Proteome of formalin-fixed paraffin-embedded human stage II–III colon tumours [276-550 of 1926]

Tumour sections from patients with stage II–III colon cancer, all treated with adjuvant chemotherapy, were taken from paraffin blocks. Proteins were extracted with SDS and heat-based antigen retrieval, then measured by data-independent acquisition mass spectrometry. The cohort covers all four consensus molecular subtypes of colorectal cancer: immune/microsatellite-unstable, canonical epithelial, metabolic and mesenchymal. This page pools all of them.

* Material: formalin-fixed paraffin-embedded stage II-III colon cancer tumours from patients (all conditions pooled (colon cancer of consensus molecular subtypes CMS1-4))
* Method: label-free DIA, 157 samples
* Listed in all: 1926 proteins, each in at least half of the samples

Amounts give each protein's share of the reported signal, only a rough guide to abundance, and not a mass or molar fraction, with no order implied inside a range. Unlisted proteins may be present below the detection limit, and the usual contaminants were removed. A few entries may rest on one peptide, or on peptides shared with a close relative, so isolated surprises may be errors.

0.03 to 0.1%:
* 556263.FSEG_01643
* A2M, Alpha-2-macroglobulin [spP01023A2MG_HUMAN]
* ABRACL, Costars family protein ABRACL [spQ9P1F3ABRAL_HUMAN]
* ACAP1, Arf-GAP with coiled-coil, ANK repeat and PH domain-containing protein 1 [spQ15027ACAP1_HUMAN]
* ACP1, Low molecular weight phosphotyrosine protein phosphatase [spP24666PPAC_HUMAN]
* ACTN4, Alpha-actinin-4 [spO43707ACTN4_HUMAN]
* AEBP1, Adipocyte enhancer-binding protein 1 [spQ8IUX7AEBP1_HUMAN]
* AGR2, Anterior gradient protein 2 homolog [spO95994AGR2_HUMAN]
* AKR1A1, Aldo-keto reductase family 1 member A1 [spP14550AK1A1_HUMAN]
* ALDH9A1, 4-trimethylaminobutyraldehyde dehydrogenase [spP49189AL9A1_HUMAN]
* ANXA1, Annexin A1 [spP04083ANXA1_HUMAN]
* ANXA3, Annexin A3 [spP12429ANXA3_HUMAN]
* APRT, Adenine phosphoribosyltransferase [spP07741APT_HUMAN]
* ARHGDIA, Rho GDP-dissociation inhibitor 1 [spP52565GDIR1_HUMAN]
* ATIC, Bifunctional purine biosynthesis protein ATIC [spP31939PUR9_HUMAN]
* ATXN2L, Ataxin-2-like protein [spQ8WWM7ATX2L_HUMAN]
* AZU1, Azurocidin [spP20160CAP7_HUMAN]
* BOLA2, BolA-like protein 2 [spQ9H3K6BOLA2_HUMAN]
* C1QC, Complement C1q subcomponent subunit C [spP02747C1QC_HUMAN]
* C3, Complement C3 [spP01024CO3_HUMAN]
* C4B, Complement C4-B [spP0C0L5CO4B_HUMAN]
* CALU, Calumenin [spO43852CALU_HUMAN]
* CANX, Calnexin [spP27824CALX_HUMAN]
* CAP1, Adenylyl cyclase-associated protein 1 [spQ01518CAP1_HUMAN]
* CAPG, Macrophage-capping protein [spP40121CAPG_HUMAN]
* CAPN1, Calpain-1 catalytic subunit [spP07384CAN1_HUMAN]
* CAT, Catalase [spP04040CATA_HUMAN]
* CAVIN1, Caveolae-associated protein 1 [spQ6NZI2CAVN1_HUMAN]
* CBR1, Carbonyl reductase [spP16152CBR1_HUMAN]
* CCT3, T-complex protein 1 subunit gamma [spP49368TCPG_HUMAN]
* CCT8, T-complex protein 1 subunit theta [spP50990TCPQ_HUMAN]
* CD44, CD44 antigen [spP16070CD44_HUMAN]
* CDH1, Cadherin-1 [spP12830CADH1_HUMAN]
* CDH17, Cadherin-17 [spQ12864CAD17_HUMAN]
* CEACAM1, Carcinoembryonic antigen-related cell adhesion molecule 1 [spP13688CEAM1_HUMAN]
* CKAP4, Cytoskeleton-associated protein 4 [spQ07065CKAP4_HUMAN]
* CLIC1, Chloride intracellular channel protein 1 [spO00299CLIC1_HUMAN]
* CLTC, Clathrin heavy chain 1 [spQ00610CLH1_HUMAN]
* CMC1, COX assembly mitochondrial protein homolog [spQ7Z7K0COXM1_HUMAN]
* COA4, Cytochrome c oxidase assembly factor 4 homolog, mitochondrial [spQ9NYJ1COA4_HUMAN]
* COL3A1, Collagen alpha-1(III) chain [spP02461CO3A1_HUMAN]
* COLGALT1, Procollagen galactosyltransferase 1 [spQ8NBJ5GT251_HUMAN]
* COX6B1, Cytochrome c oxidase subunit 6B1 [spP14854CX6B1_HUMAN]
* CP, Ceruloplasmin [spP00450CERU_HUMAN]
* CS, Citrate synthase, mitochondrial [spO75390CISY_HUMAN]
* CSTB, Cystatin-B [spP04080CYTB_HUMAN]
* CSTF2, Cleavage stimulation factor subunit 2 [spP33240CSTF2_HUMAN]
* CTNNB1, Catenin beta-1 [spP35222CTNB1_HUMAN]
* CTNND1, Catenin delta-1 [spO60716CTND1_HUMAN]
* CTSC, Dipeptidyl peptidase 1 [spP53634CATC_HUMAN]
* CTSD, Cathepsin D [spP07339CATD_HUMAN]
* CUTA, Protein CutA [spO60888CUTA_HUMAN]
* CWC15, Spliceosome-associated protein CWC15 homolog [spQ9P013CWC15_HUMAN]
* CYBRD1, Plasma membrane ascorbate-dependent reductase CYBRD1 [spQ53TN4CYBR1_HUMAN]
* DAZAP1, DAZ-associated protein 1 [spQ96EP5DAZP1_HUMAN]
* DCTN2, Dynactin subunit 2 [spQ13561DCTN2_HUMAN]
* DDOST, Dolichyl-diphosphooligosaccharide--protein glycosyltransferase 48 kDa subunit [spP39656OST48_HUMAN]
* DDRGK1, DDRGK domain-containing protein 1 [spQ96HY6DDRGK_HUMAN]
* DDX17, Probable ATP-dependent RNA helicase DDX17 [spQ92841DDX17_HUMAN]
* DHX9, ATP-dependent RNA helicase A [spQ08211DHX9_HUMAN]
* DNASE2, Deoxyribonuclease-2-alpha [spO00115DNS2A_HUMAN]
* DPEP1, Dipeptidase 1 [spP16444DPEP1_HUMAN]
* DYNLRB1, Dynein light chain roadblock-type 1 [spQ9NP97DLRB1_HUMAN]
* EIF2B5, Translation initiation factor eIF-2B subunit epsilon [spQ13144EI2BE_HUMAN]
* EIF2S1, Eukaryotic translation initiation factor 2 subunit 1 [spP05198IF2A_HUMAN]
* EIF4A3, Eukaryotic initiation factor 4A-III [spP38919IF4A3_HUMAN]
* EIF4H, Eukaryotic translation initiation factor 4H [spQ15056IF4H_HUMAN]
* ELANE, Neutrophil elastase [spP08246ELNE_HUMAN]
* ENTPD1, Ectonucleoside triphosphate diphosphohydrolase 1 [spP49961ENTP1_HUMAN]
* ERP29, Endoplasmic reticulum resident protein 29 [spP30040ERP29_HUMAN]
* ETHE1, Persulfide dioxygenase ETHE1, mitochondrial [spO95571ETHE1_HUMAN]
* EWSR1, RNA-binding protein EWS [spQ01844EWS_HUMAN]
* EXOSC3, Exosome complex component RRP40 [spQ9NQT5EXOS3_HUMAN]
* F2, Prothrombin [spP00734THRB_HUMAN]
* FAM120A, Constitutive coactivator of PPAR-gamma-like protein 1 [spQ9NZB2F120A_HUMAN]
* FKBP3, Peptidyl-prolyl cis-trans isomerase FKBP3 [spQ00688FKBP3_HUMAN]
* FLNC, Filamin-C [spQ14315FLNC_HUMAN]
* FMOD, Fibromodulin [spQ06828FMOD_HUMAN]
* FUBP3, Far upstream element-binding protein 3 [spQ96I24FUBP3_HUMAN]
* FUS, RNA-binding protein FUS [spP35637FUS_HUMAN]
* GMDS, GDP-mannose 4,6 dehydratase [spO60547GMDS_HUMAN]
* GSS, Glutathione synthetase [spP48637GSHB_HUMAN]
* H2AZ1, Histone H2A.Z [spP0C0S5H2AZ_HUMAN]
* HBD, Hemoglobin subunit delta [spP02042HBD_HUMAN]
* HCLS1, Hematopoietic lineage cell-specific protein [spP14317HCLS1_HUMAN]
* HDLBP, Vigilin [spQ00341VIGLN_HUMAN]
* HLA-A, HLA class I histocompatibility antigen, A alpha chain [P04439]
* HLA-DRB1, HLA class II histocompatibility antigen, DRB1 beta chain [P01911]
* HMGA1, High mobility group protein HMG-I/HMG-Y [spP17096HMGA1_HUMAN]
* HNRNPH3, Heterogeneous nuclear ribonucleoprotein H3 [spP31942HNRH3_HUMAN]
* HP, Haptoglobin [spP00738HPT_HUMAN]
* HSP90AA1, Heat shock protein HSP 90-alpha [spP07900HS90A_HUMAN]
* HSPD1, 60 kDa heat shock protein, mitochondrial [spP10809CH60_HUMAN]
* HSPG2, Basement membrane-specific heparan sulfate proteoglycan core protein [spP98160PGBM_HUMAN]
* HYOU1, Hypoxia up-regulated protein 1 [spQ9Y4L1HYOU1_HUMAN]
* ICAM3, Intercellular adhesion molecule 3 [spP32942ICAM3_HUMAN]
* IDH1, Isocitrate dehydrogenase [spO75874IDHC_HUMAN]
* IFITM1, Interferon-induced transmembrane protein 1 [spP13164IFM1_HUMAN]
* IGKV3D-20, Immunoglobulin kappa variable 3D-20 [spA0A0C4DH25KVD20_HUMAN]
* IGLC2, Immunoglobulin lambda constant 2 [spP0DOY2IGLC2_HUMAN]
* IGLV1-47, Immunoglobulin lambda variable 1-47 [spP01700LV147_HUMAN]
* ILF3, Interleukin enhancer-binding factor 3 [spQ12906ILF3_HUMAN]
* ITGB1, Integrin beta-1 [spP05556ITB1_HUMAN]
* ITIH1, Inter-alpha-trypsin inhibitor heavy chain H1 [spP19827ITIH1_HUMAN]
* KCTD12, BTB/POZ domain-containing protein KCTD12 [spQ96CX2KCD12_HUMAN]
* KHDRBS1, KH domain-containing, RNA-binding, signal transduction-associated protein 1 [spQ07666KHDR1_HUMAN]
* LAMC1, Laminin subunit gamma-1 [spP11047LAMC1_HUMAN]
* LCP1, Plastin-2 [spP13796PLSL_HUMAN]
* LDHB, L-lactate dehydrogenase B chain [spP07195LDHB_HUMAN]
* LEMD2, LEM domain-containing protein 2 [spQ8NC56LEMD2_HUMAN]
* LGALS1, Galectin-1 [spP09382LEG1_HUMAN]
* LGALS4, Galectin-4 [spP56470LEG4_HUMAN]
* LNPK, Endoplasmic reticulum junction formation protein lunapark [spQ9C0E8LNP_HUMAN]
* LRRC47, Leucine-rich repeat-containing protein 47 [spQ8N1G4LRC47_HUMAN]
* MAP4, Microtubule-associated protein 4 [spP27816MAP4_HUMAN]
* MARCKS, Myristoylated alanine-rich C-kinase substrate [spP29966MARCS_HUMAN]
* MAT2B, Methionine adenosyltransferase 2 subunit beta [spQ9NZL9MAT2B_HUMAN]
* MBNL1, Muscleblind-like protein 1 [spQ9NR56MBNL1_HUMAN]
* MDH1, Malate dehydrogenase, cytoplasmic [spP40925MDHC_HUMAN]
* MT-CO2, Cytochrome c oxidase subunit 2 [spP00403COX2_HUMAN]
* MYH14, Myosin-14 [spQ7Z406MYH14_HUMAN]
* MYL9, Myosin regulatory light polypeptide 9 [spP24844MYL9_HUMAN]
* MYLK, Myosin light chain kinase, smooth muscle [spQ15746MYLK_HUMAN]
* MYO1D, Unconventional myosin-Id [spO94832MYO1D_HUMAN]
* NDRG1, Protein NDRG1 [spQ92597NDRG1_HUMAN]
* NECAP2, Adaptin ear-binding coat-associated protein 2 [spQ9NVZ3NECP2_HUMAN]
* NIPSNAP2, Protein NipSnap homolog 2 [spO75323NIPS2_HUMAN]
* NME2, Nucleoside diphosphate kinase B [spP22392NDKB_HUMAN]
* NQO1, NAD(P)H dehydrogenase [quinone] 1 [spP15559NQO1_HUMAN]
* NSFL1C, NSFL1 cofactor p47 [spQ9UNZ2NSF1C_HUMAN]
* NUMA1, Nuclear mitotic apparatus protein 1 [spQ14980NUMA1_HUMAN]
* O2.UC30-1_GL0076782
* ORM1, Alpha-1-acid glycoprotein 1 [spP02763A1AG1_HUMAN]
* OSTF1, Osteoclast-stimulating factor 1 [spQ92882OSTF1_HUMAN]
* P4HB, Protein disulfide-isomerase [spP07237PDIA1_HUMAN]
* PA2G4, Proliferation-associated protein 2G4 [spQ9UQ80PA2G4_HUMAN]
* PAK1, Serine/threonine-protein kinase PAK 1 [spQ13153PAK1_HUMAN]
* PALLD, Palladin [spQ8WX93PALLD_HUMAN]
* PARK7, Parkinson disease protein 7 [spQ99497PARK7_HUMAN]
* PCBD1, Pterin-4-alpha-carbinolamine dehydratase [spP61457PHS_HUMAN]
* PDAP1, 28 kDa heat- and acid-stable phosphoprotein [spQ13442HAP28_HUMAN]
* PDCD10, Programmed cell death protein 10 [spQ9BUL8PDC10_HUMAN]
* PDCD5, Programmed cell death protein 5 [spO14737PDCD5_HUMAN]
* PDCD6IP, Programmed cell death 6-interacting protein [spQ8WUM4PDC6I_HUMAN]
* PGAM1, Phosphoglycerate mutase 1 [spP18669PGAM1_HUMAN]
* PGLS, 6-phosphogluconolactonase [spO953366PGL_HUMAN]
* PGRMC1, Membrane-associated progesterone receptor component 1 [spO00264PGRC1_HUMAN]
* PKP3, Plakophilin-3 [spQ9Y446PKP3_HUMAN]
* PLIN2, Perilipin-2 [spQ99541PLIN2_HUMAN]
* PLIN3, Perilipin-3 [spO60664PLIN3_HUMAN]
* PLPBP, Pyridoxal phosphate homeostasis protein [spO94903PLPHP_HUMAN]
* POTEKP, Putative beta-actin-like protein 3 [spQ9BYX7ACTBM_HUMAN]
* PPIB, Peptidyl-prolyl cis-trans isomerase B [spP23284PPIB_HUMAN]
* PPP1R12A, Protein phosphatase 1 regulatory subunit 12A [spO14974MYPT1_HUMAN]
* PRDX1, Peroxiredoxin-1 [spQ06830PRDX1_HUMAN]
* PRDX2, Peroxiredoxin-2 [spP32119PRDX2_HUMAN]
* PRDX4, Peroxiredoxin-4 [spQ13162PRDX4_HUMAN]
* PRKAR2A, cAMP-dependent protein kinase type II-alpha regulatory subunit [spP13861KAP2_HUMAN]
* PRKCSH, Glucosidase 2 subunit beta [spP14314GLU2B_HUMAN]
* PRPH, Peripherin [spP41219PERI_HUMAN]
* RABL3, Rab-like protein 3 [spQ5HYI8RABL3_HUMAN]
* RACK1, Receptor of activated protein C kinase 1 [spP63244RACK1_HUMAN]
* RAD23B, UV excision repair protein RAD23 homolog B [spP54727RD23B_HUMAN]
* RAN, GTP-binding nuclear protein Ran [spP62826RAN_HUMAN]
* RASIP1, Ras-interacting protein 1 [spQ5U651RAIN_HUMAN]
* RBBP4, Histone-binding protein RBBP4 [spQ09028RBBP4_HUMAN]
* RBM3, RNA-binding protein 3 [spP98179RBM3_HUMAN]
* RBMX, RNA-binding motif protein, X chromosome [spP38159RBMX_HUMAN]
* RDX, Radixin [spP35241RADI_HUMAN]
* RHOA, Transforming protein RhoA [spP61586RHOA_HUMAN]
* RNASE2, Non-secretory ribonuclease [spP10153RNAS2_HUMAN]
* RNH1, Ribonuclease inhibitor [spP13489RINI_HUMAN]
* RPL10A, 60S ribosomal protein L10a [spP62906RL10A_HUMAN]
* RPL18, 60S ribosomal protein L18 [spQ07020RL18_HUMAN]
* RPL19, 60S ribosomal protein L19 [spP84098RL19_HUMAN]
* RPL27, 60S ribosomal protein L27 [spP61353RL27_HUMAN]
* RPL28, 60S ribosomal protein L28 [spP46779RL28_HUMAN]
* RPL36, 60S ribosomal protein L36 [spQ9Y3U8RL36_HUMAN]
* RPL38, 60S ribosomal protein L38 [spP63173RL38_HUMAN]
* RPL39, 60S ribosomal protein L39 [spP62891RL39_HUMAN]
* RPL5, 60S ribosomal protein L5 [spP46777RL5_HUMAN]
* RPL9, 60S ribosomal protein L9 [spP32969RL9_HUMAN]
* RPLP1, 60S acidic ribosomal protein P1 [spP05386RLA1_HUMAN]
* RPLP2, 60S acidic ribosomal protein P2 [spP05387RLA2_HUMAN]
* RPN1, Dolichyl-diphosphooligosaccharide--protein glycosyltransferase subunit 1 [spP04843RPN1_HUMAN]
* RPS12, 40S ribosomal protein S12 [spP25398RS12_HUMAN]
* RPS2, 40S ribosomal protein S2 [spP15880RS2_HUMAN]
* RPS21, 40S ribosomal protein S21 [spP63220RS21_HUMAN]
* RPS29, 40S ribosomal protein S29 [spP62273RS29_HUMAN]
* RPS3, 40S ribosomal protein S3 [spP23396RS3_HUMAN]
* RPS3A, 40S ribosomal protein S3a [spP61247RS3A_HUMAN]
* RPS4X, 40S ribosomal protein S4, X isoform [spP62701RS4X_HUMAN]
* RPS6, 40S ribosomal protein S6 [spP62753RS6_HUMAN]
* RPS8, 40S ribosomal protein S8 [spP62241RS8_HUMAN]
* RPS9, 40S ribosomal protein S9 [spP46781RS9_HUMAN]
* RRBP1, Ribosome-binding protein 1 [spQ9P2E9RRBP1_HUMAN]
* RTCB, RNA-splicing ligase RtcB homolog [spQ9Y3I0RTCB_HUMAN]
* RUVBL2, RuvB-like 2 [spQ9Y230RUVB2_HUMAN]
* S100A9, Protein S100-A9 [spP06702S10A9_HUMAN]
* SAFB, Scaffold attachment factor B1 [spQ15424SAFB1_HUMAN]
* SELENBP1, Methanethiol oxidase [spQ13228SBP1_HUMAN]
* SEPTIN9, Septin-9 [spQ9UHD8SEPT9_HUMAN]
* SERPINA3, Alpha-1-antichymotrypsin [spP01011AACT_HUMAN]
* SERPINC1, Antithrombin-III [spP01008ANT3_HUMAN]
* SERPINF1, Pigment epithelium-derived factor [spP36955PEDF_HUMAN]
* SF3B1, Splicing factor 3B subunit 1 [spO75533SF3B1_HUMAN]
* SF3B2, Splicing factor 3B subunit 2 [spQ13435SF3B2_HUMAN]
* SH3BGRL3, SH3 domain-binding glutamic acid-rich-like protein 3 [spQ9H299SH3L3_HUMAN]
* SHMT2, Serine hydroxymethyltransferase, mitochondrial [spP34897GLYM_HUMAN]
* SLC25A3, Phosphate carrier protein, mitochondrial [spQ00325MPCP_HUMAN]
* SLC9A3R1, Na(+)/H(+) exchange regulatory cofactor NHE-RF1 [spO14745NHRF1_HUMAN]
* SMARCE1, SWI/SNF-related matrix-associated actin-dependent regulator of chromatin subfamily E member 1 [spQ969G3SMCE1_HUMAN]
* SND1, Staphylococcal nuclease domain-containing protein 1 [spQ7KZF4SND1_HUMAN]
* SNRNP70, U1 small nuclear ribonucleoprotein 70 kDa [spP08621RU17_HUMAN]
* SNRPA1, U2 small nuclear ribonucleoprotein A' [spP09661RU2A_HUMAN]
* SNRPD3, Small nuclear ribonucleoprotein Sm D3 [spP62318SMD3_HUMAN]
* SNTB1, Beta-1-syntrophin [spQ13884SNTB1_HUMAN]
* SNX2, Sorting nexin-2 [spO60749SNX2_HUMAN]
* SOD2, Superoxide dismutase [spP04179SODM_HUMAN]
* SOD3, Extracellular superoxide dismutase [spP08294SODE_HUMAN]
* SORBS1, Sorbin and SH3 domain-containing protein 1 [spQ9BX66SRBS1_HUMAN]
* SPTAN1, Spectrin alpha chain, non-erythrocytic 1 [spQ13813SPTN1_HUMAN]
* SRM, Spermidine synthase [spP19623SPEE_HUMAN]
* SRSF6, Serine/arginine-rich splicing factor 6 [spQ13247SRSF6_HUMAN]
* STMN1, Stathmin [spP16949STMN1_HUMAN]
* STX7, Syntaxin-7 [spO15400STX7_HUMAN]
* SUB1, Activated RNA polymerase II transcriptional coactivator p15 [spP53999TCP4_HUMAN]
* SYNM, Synemin [spO15061SYNEM_HUMAN]
* TALDO1, Transaldolase [spP37837TALDO_HUMAN]
* TAPBP, Tapasin [spO15533TPSN_HUMAN]
* TAX1BP3, Tax1-binding protein 3 [spO14907TX1B3_HUMAN]
* TBCA, Tubulin-specific chaperone A [spO75347TBCA_HUMAN]
* TFG, Protein TFG [spQ92734TFG_HUMAN]
* TGFBI, Transforming growth factor-beta-induced protein ig-h3 [spQ15582BGH3_HUMAN]
* TGM2, Protein-glutamine gamma-glutamyltransferase 2 [spP21980TGM2_HUMAN]
* THBS1, Thrombospondin-1 [spP07996TSP1_HUMAN]
* THBS2, Thrombospondin-2 [spP35442TSP2_HUMAN]
* THY1, Thy-1 membrane glycoprotein [spP04216THY1_HUMAN]
* TLN1, Talin-1 [spQ9Y490TLN1_HUMAN]
* TMPO, Lamina-associated polypeptide 2, isoforms beta/gamma [spP42167LAP2B_HUMAN]
* TNS1, Tensin-1 [spQ9HBL0TENS1_HUMAN]
* TPD52L2, Tumor protein D54 [spO43399TPD54_HUMAN]
* TPP1, Tripeptidyl-peptidase 1 [spO14773TPP1_HUMAN]
* TST, Thiosulfate sulfurtransferase [spQ16762THTR_HUMAN]
* TSTD1, Thiosulfate:glutathione sulfurtransferase [spQ8NFU3TSTD1_HUMAN]
* TXNDC12, Thioredoxin domain-containing protein 12 [spO95881TXD12_HUMAN]
* TXNDC5, Thioredoxin domain-containing protein 5 [spQ8NBS9TXND5_HUMAN]
* UBA1, Ubiquitin-like modifier-activating enzyme 1 [spP22314UBA1_HUMAN]
* UBQLN1, Ubiquilin-1 [spQ9UMX0UBQL1_HUMAN]
* UFC1, Ubiquitin-fold modifier-conjugating enzyme 1 [spQ9Y3C8UFC1_HUMAN]
* UGDH, UDP-glucose 6-dehydrogenase [spO60701UGDH_HUMAN]
* VASP, Vasodilator-stimulated phosphoprotein [spP50552VASP_HUMAN]
* VDAC1, Voltage-dependent anion-selective channel protein 1 [spP21796VDAC1_HUMAN]
* VTA1, Vacuolar protein sorting-associated protein VTA1 homolog [spQ9NP79VTA1_HUMAN]
* WIPF1, WAS/WASL-interacting protein family member 1 [spO43516WIPF1_HUMAN]
* WIPF2, WAS/WASL-interacting protein family member 2 [spQ8TF74WIPF2_HUMAN]
* WRNIP1 [spQ96S55WRIP1_HUMAN]
* XRCC6, X-ray repair cross-complementing protein 6 [spP12956XRCC6_HUMAN]
* YBX1, Y-box-binding protein 1 [spP67809YBOX1_HUMAN]
* ZNF207, BUB3-interacting and GLEBS motif-containing protein ZNF207 [spO43670ZN207_HUMAN]
* zzY-FGCZCont00314, P02584 SWISS-PROT:P02584 (Bos taurus) Profilin-1
* zzY-FGCZCont00333

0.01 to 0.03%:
* A1BG, Alpha-1B-glycoprotein [spP04217A1BG_HUMAN]
* ACO2, Aconitate hydratase, mitochondrial [spQ99798ACON_HUMAN]
* CCAR1, Cell division cycle and apoptosis regulator protein 1 [spQ8IX12CCAR1_HUMAN]
* COPA, Coatomer subunit alpha [spP53621COPA_HUMAN]
* COPB2, Coatomer subunit beta' [spP35606COPB2_HUMAN]
* EIF2S3, Eukaryotic translation initiation factor 2 subunit 3 [spP41091IF2G_HUMAN]
* ERP44, Endoplasmic reticulum resident protein 44 [spQ9BS26ERP44_HUMAN]
* GPX2, Glutathione peroxidase 2 [spP18283GPX2_HUMAN]
* LAMP2, Lysosome-associated membrane glycoprotein 2 [spP13473LAMP2_HUMAN]
* RPL10, 60S ribosomal protein L10 [spP27635RL10_HUMAN]
* S100A4, Protein S100-A4 [spP26447S10A4_HUMAN]
* SNX3, Sorting nexin-3 [spO60493SNX3_HUMAN]
* TUBB6, Tubulin beta-6 chain [spQ9BUF5TBB6_HUMAN]